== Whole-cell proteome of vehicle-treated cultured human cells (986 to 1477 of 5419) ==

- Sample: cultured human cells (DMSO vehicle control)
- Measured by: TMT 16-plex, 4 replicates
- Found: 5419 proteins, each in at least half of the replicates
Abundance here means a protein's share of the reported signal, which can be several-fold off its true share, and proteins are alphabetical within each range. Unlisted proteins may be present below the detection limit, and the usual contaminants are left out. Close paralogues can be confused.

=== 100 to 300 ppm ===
Gene name	Protein name
ABCD3	ATP-binding cassette sub-family D member 3
ABCE1	ATP-binding cassette sub-family E member 1
ABHD10	Palmitoyl-protein thioesterase ABHD10, mitochondrial
ACAD9	Complex I assembly factor ACAD9, mitochondrial
ACO1	Cytoplasmic aconitate hydratase
ACTR1A	Alpha-centractin
ADAM10	Disintegrin and metalloproteinase domain-containing protein 10
ADAM9	Disintegrin and metalloproteinase domain-containing protein 9
ADH5	Alcohol dehydrogenase class-3
ADK	Adenosine kinase
ADSL	Adenylosuccinate lyase
ADSS2	Adenylosuccinate synthetase isozyme 2
AFG1L	AFG1-like ATPase
AIMP1	Aminoacyl tRNA synthase complex-interacting multifunctional protein 1
AKNA	Microtubule organization protein AKNA
ALDH3A2	Aldehyde dehydrogenase family 3 member A2
ALDH6A1	Methylmalonate-semialdehyde/malonate-semialdehyde dehydrogenase [acylating], mitochondrial
ALPP	Alkaline phosphatase, placental type
ALYREF	THO complex subunit 4
ANO10	Anoctamin-10
AP1G1	AP-1 complex subunit gamma-1
AP1M1	AP-1 complex subunit mu-1
AP3D1	AP-3 complex subunit delta-1
APEH	Acylamino-acid-releasing enzyme
APLP2	Amyloid beta precursor like protein 2
APP	Amyloid-beta precursor protein
APRT	Adenine phosphoribosyltransferase
ARHGAP1	Rho GTPase-activating protein 1
ARL6IP5	PRA1 family protein 3
ARL8B	ADP-ribosylation factor-like protein 8B
ASNS	Asparagine synthetase [glutamine-hydrolyzing]
ATP5F1E	ATP synthase F(1) complex subunit epsilon, mitochondrial
ATP5PD	ATP synthase peripheral stalk subunit d, mitochondrial
ATP5PO	ATP synthase peripheral stalk subunit OSCP, mitochondrial
ATP6V1B2	V-type proton ATPase subunit B, brain isoform
B2M	Beta-2-microglobulin
BAG2	BAG family molecular chaperone regulator 2
BANF1	Barrier-to-autointegration factor
BCLAF1	Bcl-2-associated transcription factor 1
BLVRA	Biliverdin reductase A
BUB3	Mitotic checkpoint protein BUB3
BZW2	eIF5-mimic protein 1
CAP2	Adenylyl cyclase-associated protein 2
CAPZA1	F-actin-capping protein subunit alpha-1
CAPZA2	F-actin-capping protein subunit alpha-2
CBX3	Chromobox protein homolog 3
CC2D1A	Coiled-coil and C2 domain-containing protein 1A
CCAR1	Cell division cycle and apoptosis regulator protein 1
CCAR2	Cell cycle and apoptosis regulator protein 2
CCDC124	Coiled-coil domain-containing protein 124
CDC5L	Cell division cycle 5-like protein
CDC73	Parafibromin
CDK11B	Cyclin-dependent kinase 11B
CDK13	Cyclin-dependent kinase 13
CDK5RAP3	CDK5 regulatory subunit-associated protein 3
CELF1	CUGBP Elav-like family member 1
CFB	Complement factor B
CHMP4B	Charged multivesicular body protein 4b
CHORDC1	Cysteine and histidine-rich domain-containing protein 1
CHP1	Calcineurin B homologous protein 1
CIRBP	Cold-inducible RNA-binding protein
CLPX	ATP-dependent clpX-like chaperone, mitochondrial
CLTB	Clathrin light chain B
CLUH	Clustered mitochondria protein homolog
CMBL	Carboxymethylenebutenolidase homolog
COA3	Cytochrome c oxidase assembly factor 3 homolog, mitochondrial
COL6A1	Collagen alpha-1(VI) chain
COX5A	Cytochrome c oxidase subunit 5A, mitochondrial
COX5B	Cytochrome c oxidase subunit 5B, mitochondrial
CPNE3	Copine-3
CPSF1	Cleavage and polyadenylation specificity factor subunit 1
CRIM1	Cysteine-rich motor neuron 1 protein
CRTAP	Cartilage-associated protein
CSNK2A1	Casein kinase II subunit alpha
CSNK2B	Casein kinase II subunit beta
CST2	Cystatin-SA
CST3	Cystatin-C
CSTF1	Cleavage stimulation factor subunit 1
CSTF2	Cleavage stimulation factor subunit 2
CSTF2T	Cleavage stimulation factor subunit 2 tau variant
CTBP2	C-terminal-binding protein 2
CTNND1	Catenin delta-1
CTSB	Cathepsin B
CTSC	Dipeptidyl peptidase 1
CYB5R1	NADH-cytochrome b5 reductase 1
CYC1	Cytochrome c1, heme protein, mitochondrial
CYP1B1	Cytochrome P450 1B1
DAGLB	Diacylglycerol lipase-beta
DAP3	Small ribosomal subunit protein mS29
DBN1	Drebrin
DCTN2	Dynactin subunit 2
DDT	D-dopachrome decarboxylase
DDX42	ATP-dependent RNA helicase DDX42
DHCR7	7-dehydrocholesterol reductase
DHX29	ATP-dependent RNA helicase DHX29
DIAPH1	Protein diaphanous homolog 1
DNAJA1	DnaJ homolog subfamily A member 1
DNAJA2	DnaJ homolog subfamily A member 2
DNAJC7	DnaJ homolog subfamily C member 7
DNM1	Dynamin-1
DNM1L	Dynamin-1-like protein
DNMBP	Dynamin-binding protein
DNMT1	DNA (cytosine-5)-methyltransferase 1
DPP3	Dipeptidyl peptidase 3
DSP	Desmoplakin
DST	Dystonin
DYNC1LI1	Cytoplasmic dynein 1 light intermediate chain 1
ECI2	Enoyl-CoA delta isomerase 2
EIF3J	Eukaryotic translation initiation factor 3 subunit J
EIF3K	Eukaryotic translation initiation factor 3 subunit K
EIF4B	Eukaryotic translation initiation factor 4B
ENO2	Gamma-enolase
EPHB2	Ephrin type-B receptor 2
FAF2	FAS-associated factor 2
FAM3C	Protein FAM3C
FBN1	Fibrillin-1
FDX1	Adrenodoxin, mitochondrial
FDXR	NADPH:adrenodoxin oxidoreductase, mitochondrial
FKBP1A	Peptidyl-prolyl cis-trans isomerase FKBP1A
FKBP9	Peptidyl-prolyl cis-trans isomerase FKBP9
FLII	Protein flightless-1 homolog
FLOT1	Flotillin-1
FSTL1	Follistatin-related protein 1
FTH1	Ferritin heavy chain
FTL	Ferritin light chain
FXR2	RNA-binding protein FXR2
GALNT10	Polypeptide N-acetylgalactosaminyltransferase 10
GATD3B	Putative glutamine amidotransferase-like class 1 domain-containing protein 3B, mitochondrial
GFM1	Elongation factor G, mitochondrial
GFPT2	Glutamine--fructose-6-phosphate aminotransferase [isomerizing] 2
GMPS	GMP synthase [glutamine-hydrolyzing]
GNA11	Guanine nucleotide-binding protein subunit alpha-11
GNA13	Guanine nucleotide-binding protein subunit alpha-13
GNAI1	Guanine nucleotide-binding protein G(i) subunit alpha-1
GNB4	Guanine nucleotide-binding protein subunit beta-4
GSTK1	Glutathione S-transferase kappa 1
GSTP1	Glutathione S-transferase P
H1-4	Histone H1.4
HARS2	Histidine--tRNA ligase, mitochondrial
HCFC1	Host cell factor 1
HDAC1	Histone deacetylase 1
HDGF	Hepatoma-derived growth factor
HGS	Hepatocyte growth factor-regulated tyrosine kinase substrate
HINT1	Adenosine 5'-monophosphoramidase HINT1
HKDC1	Hexokinase HKDC1
HLA-C	HLA class I histocompatibility antigen, C alpha chain
HLA-H	Putative HLA class I histocompatibility antigen, alpha chain H
HMGN4	High mobility group nucleosome-binding domain-containing protein 4
HNRNPUL1	Heterogeneous nuclear ribonucleoprotein U-like protein 1
HSD17B11	Estradiol 17-beta-dehydrogenase 11
HSPA13	Heat shock 70 kDa protein 13
IDH2	Isocitrate dehydrogenase [NADP], mitochondrial
IDH3G	Isocitrate dehydrogenase [NAD] subunit gamma, mitochondrial
IFI16	Gamma-interferon-inducible protein 16
IKBIP	Inhibitor of nuclear factor kappa-B kinase-interacting protein
IMUP	Immortalization up-regulated protein
IPO4	Importin-4
ITGAV	Integrin alpha-V
KLC1	Kinesin light chain 1
L1CAM	Neural cell adhesion molecule L1
LAMC1	Laminin subunit gamma-1
LCP1	Plastin-2
LGALS3	Galectin-3
LPCAT1	Lysophosphatidylcholine acyltransferase 1
LRP1	Prolow-density lipoprotein receptor-related protein 1
LRPAP1	Alpha-2-macroglobulin receptor-associated protein
LTA4H	Leukotriene A-4 hydrolase
LUC7L	Putative RNA-binding protein Luc7-like 1
LUC7L2	Putative RNA-binding protein Luc7-like 2
M6PR	Cation-dependent mannose-6-phosphate receptor
MAP2K2	Dual specificity mitogen-activated protein kinase kinase 2
MAPK1	Mitogen-activated protein kinase 1
MARCKS	Myristoylated alanine-rich C-kinase substrate
MAT2A	S-adenosylmethionine synthase isoform type-2
MBNL1	Muscleblind-like protein 1
MBOAT7	Membrane-bound acylglycerophosphatidylinositol O-acyltransferase MBOAT7
MCAM	Cell surface glycoprotein MUC18
MCM2	DNA replication licensing factor MCM2
MCM7	DNA replication licensing factor MCM7
MCTS1	Malignant T-cell-amplified sequence 1
MICAL2	[F-actin]-monooxygenase MICAL2
MITD1	MIT domain-containing protein 1
MOGS	Mannosyl-oligosaccharide glucosidase
MRPL1	Large ribosomal subunit protein uL1m
MRPL15	Large ribosomal subunit protein uL15m
MRPL37	Large ribosomal subunit protein mL37
MRPL38	Large ribosomal subunit protein mL38
MRPL39	Large ribosomal subunit protein mL39
MRPS15	Small ribosomal subunit protein uS15m
MRPS22	Small ribosomal subunit protein mS22
MRPS31	Small ribosomal subunit protein mS31
MRPS5	Small ribosomal subunit protein uS5m
MSH6	DNA mismatch repair protein Msh6
MTCH1	Mitochondrial carrier homolog 1
MTREX	Exosome RNA helicase MTR4
MUC5AC	Mucin-5AC
MYBBP1A	Myb-binding protein 1A
NAA15	N-alpha-acetyltransferase 15, NatA auxiliary subunit
NACA	Nascent polypeptide-associated complex subunit alpha, muscle-specific form
NANS	N-acetylneuraminate-9-phosphate synthase
NAP1L4	Nucleosome assembly protein 1-like 4
NCOA5	Nuclear receptor coactivator 5
NCSTN	Nicastrin
NDUFA10	NADH dehydrogenase [ubiquinone] 1 alpha subcomplex subunit 10, mitochondrial
NDUFAF2	NADH dehydrogenase [ubiquinone] 1 alpha subcomplex assembly factor 2
NDUFS1	NADH-ubiquinone oxidoreductase 75 kDa subunit, mitochondrial
NDUFS3	NADH dehydrogenase [ubiquinone] iron-sulfur protein 3, mitochondrial
NDUFV1	NADH dehydrogenase [ubiquinone] flavoprotein 1, mitochondrial
NEDD4L	E3 ubiquitin-protein ligase NEDD4-like
NHERF1	Na(+)/H(+) exchange regulatory cofactor NHE-RF1
NHERF2	Na(+)/H(+) exchange regulatory cofactor NHE-RF2
NIPSNAP3A	Protein NipSnap homolog 3A
NIT2	Omega-amidase NIT2
NLN	Neurolysin, mitochondrial
NPC1	NPC intracellular cholesterol transporter 1
NPLOC4	Nuclear protein localization protein 4 homolog
NSFL1C	NSFL1 cofactor p47
NSUN2	RNA cytosine C(5)-methyltransferase NSUN2
NUCB2	Nucleobindin-2
NUDCD1	NudC domain-containing protein 1
NUDT5	ADP-sugar pyrophosphatase
NUP107	Nuclear pore complex protein Nup107
NUP133	Nuclear pore complex protein Nup133
NUP153	Nuclear pore complex protein Nup153
NUP160	Nuclear pore complex protein Nup160
NUP205	Nuclear pore complex protein Nup205
NUP85	Nuclear pore complex protein Nup85
NUP98	Nuclear pore complex protein Nup98-Nup96
OSBPL8	Oxysterol-binding protein-related protein 8
OXA1L	Mitochondrial inner membrane protein OXA1L
OXSR1	Serine/threonine-protein kinase OSR1
P3H1	Prolyl 3-hydroxylase 1
PAFAH1B1	Platelet-activating factor acetylhydrolase IB subunit beta
PARP1	Poly [ADP-ribose] polymerase 1
PARVA	Alpha-parvin
PCMT1	Protein-L-isoaspartate(D-aspartate) O-methyltransferase
PDAP1	28 kDa heat- and acid-stable phosphoprotein
PDLIM1	PDZ and LIM domain protein 1
PDLIM5	PDZ and LIM domain protein 5
PDPR	Pyruvate dehydrogenase phosphatase regulatory subunit, mitochondrial
PEBP1	Phosphatidylethanolamine-binding protein 1
PEPD	Xaa-Pro dipeptidase
PES1	Pescadillo homolog
PFKM	ATP-dependent 6-phosphofructokinase, muscle type
PGRMC2	Membrane-associated progesterone receptor component 2
PI4K2A	Phosphatidylinositol 4-kinase type 2-alpha
PNPT1	Polyribonucleotide nucleotidyltransferase 1, mitochondrial
POGLUT3	Protein O-glucosyltransferase 3
POLR2B	DNA-directed RNA polymerase II subunit RPB2
PPA2	Inorganic pyrophosphatase 2, mitochondrial
PPP1R12A	Protein phosphatase 1 regulatory subunit 12A
PPP2CA	Serine/threonine-protein phosphatase 2A catalytic subunit alpha isoform
PPP2CB	Serine/threonine-protein phosphatase 2A catalytic subunit beta isoform
PREP	Prolyl endopeptidase
PRKAR2A	cAMP-dependent protein kinase type II-alpha regulatory subunit
PRPF40A	Pre-mRNA-processing factor 40 homolog A
PRPF6	Pre-mRNA-processing factor 6
PSMB3	Proteasome subunit beta type-3
PSMD13	26S proteasome non-ATPase regulatory subunit 13
PSMD4	26S proteasome non-ATPase regulatory subunit 4
PSME2	Proteasome activator complex subunit 2
PTBP3	Polypyrimidine tract-binding protein 3
PTK7	Inactive tyrosine-protein kinase 7
PTPN11	Tyrosine-protein phosphatase non-receptor type 11
PTTG1IP	Pituitary tumor-transforming gene 1 protein-interacting protein
PTX3	Pentraxin-related protein PTX3
PUF60	Poly(U)-binding-splicing factor PUF60
PYCR1	Pyrroline-5-carboxylate reductase 1, mitochondrial
RAB27A	Ras-related protein Rab-27A
RAB27B	Ras-related protein Rab-27B
RAB30	Ras-related protein Rab-30
RALB	Ras-related protein Ral-B
RANGAP1	Ran GTPase-activating protein 1
RBM14	RNA-binding protein 14
RBM25	RNA-binding protein 25
RBM39	RNA-binding protein 39
RCN2	Reticulocalbin-2
REEP5	Receptor expression-enhancing protein 5
RFTN1	Raftlin
RHOQ	Rho-related GTP-binding protein RhoQ
RIPOR1	Rho family-interacting cell polarization regulator 1
RMDN3	Regulator of microtubule dynamics protein 3
RPA1	Replication protein A 70 kDa DNA-binding subunit
RPL17	Large ribosomal subunit protein uL22
RPL18	Large ribosomal subunit protein eL18
RPL27	Large ribosomal subunit protein eL27
RPL34	Large ribosomal subunit protein eL34
RPL35	Large ribosomal subunit protein uL29
RPL36	Large ribosomal subunit protein eL36
RPLP2	Large ribosomal subunit protein P2
RPS29	Small ribosomal subunit protein uS14
RRAS	Ras-related protein R-Ras
RRAS2	Ras-related protein R-Ras2
RSL1D1	Ribosomal L1 domain-containing protein 1
S100A11	Protein S100-A11
S100A13	Protein S100-A13
SCAMP3	Secretory carrier-associated membrane protein 3
SCRIB	Protein scribble homolog
SCRN1	Secernin-1
SDCBP	Syntenin-1
SDF4	45 kDa calcium-binding protein
SEC23B	Protein transport protein Sec23B
SEC24C	Protein transport protein Sec24C
SEC62	Translocation protein SEC62
SEC63	Translocation protein SEC63 homolog
SEPTIN11	Septin-11
SERBP1	SERPINE1 mRNA-binding protein 1
SF3A3	Splicing factor 3A subunit 3
SF3B6	Splicing factor 3B subunit 6
SFXN3	Sideroflexin-3
SH3BGRL3	SH3 domain-binding glutamic acid-rich-like protein 3
SHMT1	Serine hydroxymethyltransferase, cytosolic
SLC25A1	Tricarboxylate transport protein, mitochondrial
SLC25A13	Electrogenic aspartate/glutamate antiporter SLC25A13, mitochondrial
SLC7A5	Large neutral amino acids transporter small subunit 1
SLIRP	SRA stem-loop-interacting RNA-binding protein, mitochondrial
SLK	STE20-like serine/threonine-protein kinase
SLTM	SAFB-like transcription modulator
SMARCC1	SWI/SNF complex subunit SMARCC1
SMARCC2	SWI/SNF complex subunit SMARCC2
SMCHD1	Structural maintenance of chromosomes flexible hinge domain-containing protein 1
SNRPD3	Small nuclear ribonucleoprotein Sm D3
SNRPE	Small nuclear ribonucleoprotein E
SNX2	Sorting nexin-2
SNX6	Sorting nexin-6
SPTLC1	Serine palmitoyltransferase 1
SRP14	Signal recognition particle 14 kDa protein
SRP54	Signal recognition particle subunit SRP54
SRRT	Serrate RNA effector molecule homolog
SRSF10	Serine/arginine-rich splicing factor 10
SRSF5	Serine/arginine-rich splicing factor 5
SSB	Lupus La protein
STK10	Serine/threonine-protein kinase 10
STRAP	Serine-threonine kinase receptor-associated protein
STX4	Syntaxin-4
SUCLG1	Succinate--CoA ligase [ADP/GDP-forming] subunit alpha, mitochondrial
SUGT1	Protein SGT1 homolog
SWAP70	Switch-associated protein 70
TACC1	Transforming acidic coiled-coil-containing protein 1
TCEA1	Transcription elongation factor A protein 1
TES	Testin
TFG	Protein TFG
THOP1	Thimet oligopeptidase
TIAL1	Nucleolysin TIAR
TIPRL	TIP41-like protein
TJP2	Tight junction protein 2
TM9SF3	Transmembrane 9 superfamily member 3
TM9SF4	Transmembrane 9 superfamily member 4
TMED1	Transmembrane emp24 domain-containing protein 1
TMED5	Transmembrane emp24 domain-containing protein 5
TMEM97	Sigma intracellular receptor 2
TNKS1BP1	182 kDa tankyrase-1-binding protein
TNPO2	Transportin-2
TOMM20	Mitochondrial import receptor subunit TOM20 homolog
TOMM34	Mitochondrial import receptor subunit TOM34
TP53BP1	TP53-binding protein 1
TPD52L2	Tumor protein D54
TRAM1	Translocating chain-associated membrane protein 1
TWF1	Twinfilin-1
TWF2	Twinfilin-2
TXNDC12	Thioredoxin domain-containing protein 12
TXNDC17	Thioredoxin domain-containing protein 17
UBE2M	NEDD8-conjugating enzyme Ubc12
UBR4	E3 ubiquitin-protein ligase UBR4
UPF1	Regulator of nonsense transcripts 1
UQCRB	Cytochrome b-c1 complex subunit 7
UQCRC2	Cytochrome b-c1 complex subunit 2, mitochondrial
VAMP7	Vesicle-associated membrane protein 7
WDR82	WD repeat-containing protein 82
YIPF3	Protein YIPF3
ZFYVE19	Abscission/NoCut checkpoint regulator

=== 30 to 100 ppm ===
Gene	Protein
ACAT2	Acetyl-CoA acetyltransferase, cytosolic
ACOT7	Cytosolic acyl coenzyme A thioester hydrolase
AGK	Acylglycerol kinase, mitochondrial
ARHGDIB	Rho GDP-dissociation inhibitor 2
ARL8A	ADP-ribosylation factor-like protein 8A
ARPC1B	Actin-related protein 2/3 complex subunit 1B
ATP13A1	Endoplasmic reticulum transmembrane helix translocase
ATP6V0A1	V-type proton ATPase 116 kDa subunit a 1
ATP6V1A	V-type proton ATPase catalytic subunit A
CARM1	Histone-arginine methyltransferase CARM1
CCDC51	Mitochondrial potassium channel
CDC42BPB	Serine/threonine-protein kinase MRCK beta
CEP170	Centrosomal protein of 170 kDa
CERS2	Ceramide synthase 2
CHTOP	Chromatin target of PRMT1 protein
CISD2	CDGSH iron-sulfur domain-containing protein 2
CLPB	Mitochondrial disaggregase
COPE	Coatomer subunit epsilon
CPSF2	Cleavage and polyadenylation specificity factor subunit 2
CPT2	Carnitine O-palmitoyltransferase 2, mitochondrial
CST1	Cystatin-SN
CTSL	Procathepsin L
CYP51A1	Lanosterol 14-alpha demethylase
DAP	Death-associated protein 1
DDAH1	N(G),N(G)-dimethylarginine dimethylaminohydrolase 1
DDX50	ATP-dependent RNA helicase DDX50
DENR	Density-regulated protein
DTYMK	Thymidylate kinase
ECI1	Enoyl-CoA delta isomerase 1, mitochondrial
ECM1	Extracellular matrix protein 1
ECPAS	Proteasome adapter and scaffold protein ECM29
EFHD2	EF-hand domain-containing protein D2
EHD4	EH domain-containing protein 4
ELOB	Elongin-B
FOXK1	Forkhead box protein K1
G3BP2	Ras GTPase-activating protein-binding protein 2
GALNT7	N-acetylgalactosaminyltransferase 7
GDF15	Growth/differentiation factor 15
GGH	Gamma-glutamyl hydrolase
GLRX3	Glutaredoxin-3
GNG12	Guanine nucleotide-binding protein G(I)/G(S)/G(O) subunit gamma-12
GNPDA1	Glucosamine-6-phosphate deaminase 1
GOLGA2	Golgin subfamily A member 2
HDAC2	Histone deacetylase 2
HDGFL2	Hepatoma-derived growth factor-related protein 2
HDHD5	Haloacid dehalogenase-like hydrolase domain-containing 5
HMGB2	High mobility group protein B2
HP1BP3	Heterochromatin protein 1-binding protein 3
HRAS	GTPase HRas
HUWE1	E3 ubiquitin-protein ligase HUWE1
IFIT2	Interferon-induced protein with tetratricopeptide repeats 2
IGFBP1	Insulin-like growth factor-binding protein 1
ISG15	Ubiquitin-like protein ISG15
ITGA5	Integrin alpha-5
JAG1	Protein jagged-1
KCTD12	BTB/POZ domain-containing protein KCTD12
KDELR1	ER lumen protein-retaining receptor 1
KDSR	3-ketodihydrosphingosine reductase
LRRC47	Leucine-rich repeat-containing protein 47
LRRFIP1	Leucine-rich repeat flightless-interacting protein 1
LSM8	U6 snRNA-associated Sm-like protein LSm8
MPRIP	Myosin phosphatase Rho-interacting protein
MRPL9	Large ribosomal subunit protein bL9m
MRPS30	Large ribosomal subunit protein mL65
MSH2	DNA mismatch repair protein Msh2
NADK2	NAD kinase 2, mitochondrial
NDUFA4	Cytochrome c oxidase subunit NDUFA4
NT5C3A	Cytosolic 5'-nucleotidase 3A
NUP214	Nuclear pore complex protein Nup214
OTUB1	Ubiquitin thioesterase OTUB1
PACSIN2	Protein kinase C and casein kinase substrate in neurons protein 2
PDS5A	Sister chromatid cohesion protein PDS5 homolog A
PHF5A	PHD finger-like domain-containing protein 5A
PLXNA1	Plexin-A1
PNPLA6	Patatin-like phospholipase domain-containing protein 6
POLR2A	DNA-directed RNA polymerase II subunit RPB1
PPIH	Peptidyl-prolyl cis-trans isomerase H
PPP3CA	Protein phosphatase 3 catalytic subunit alpha
PPP5C	Serine/threonine-protein phosphatase 5
PRKACA	cAMP-dependent protein kinase catalytic subunit alpha
PRKAR1A	cAMP-dependent protein kinase type I-alpha regulatory subunit
PRPF3	U4/U6 small nuclear ribonucleoprotein Prp3
PRRC2C	Protein PRRC2C
PSMD5	26S proteasome non-ATPase regulatory subunit 5
QSOX2	Sulfhydryl oxidase 2
RAB34	Ras-related protein Rab-34
RAD23A	UV excision repair protein RAD23 homolog A
RBM10	RNA-binding protein 10
RBM3	RNA-binding protein 3
RBM6	RNA-binding protein 6
RDH14	Retinol dehydrogenase 14
RETSAT	All-trans-retinol 13,14-reductase
ROCK2	Rho-associated protein kinase 2
RPL23	Large ribosomal subunit protein uL14
RPL36A	Large ribosomal subunit protein eL42
RTCB	RNA-splicing ligase RtcB homolog
SCAMP2	Secretory carrier-associated membrane protein 2
SERPINB8	Serpin B8
SMC4	Structural maintenance of chromosomes protein 4
SNW1	SNW domain-containing protein 1
SORD	Sorbitol dehydrogenase
SPAG9	C-Jun-amino-terminal kinase-interacting protein 4
STOML2	Stomatin-like protein 2, mitochondrial
SUN1	SUN domain-containing protein 1
SUPT5H	Transcription elongation factor SPT5
TAMM41	Phosphatidate cytidylyltransferase, mitochondrial
TAP2	Antigen peptide transporter 2
THYN1	Thymocyte nuclear protein 1
TIMM10	Mitochondrial import inner membrane translocase subunit Tim10
TIMP2	Metalloproteinase inhibitor 2
TM9SF1	Transmembrane 9 superfamily member 1
TMEM11	Transmembrane protein 11, mitochondrial
TRIM33	E3 ubiquitin-protein ligase TRIM33
TSFM	Elongation factor Ts, mitochondrial
TTC1	Tetratricopeptide repeat protein 1
UAP1	UDP-N-acetylhexosamine pyrophosphorylase
UBA6	Ubiquitin-like modifier-activating enzyme 6
UBE2K	Ubiquitin-conjugating enzyme E2 K
UCHL3	Ubiquitin carboxyl-terminal hydrolase isozyme L3
VPS26A	Vacuolar protein sorting-associated protein 26A
ZC3HAV1	Zinc finger CCCH-type antiviral protein 1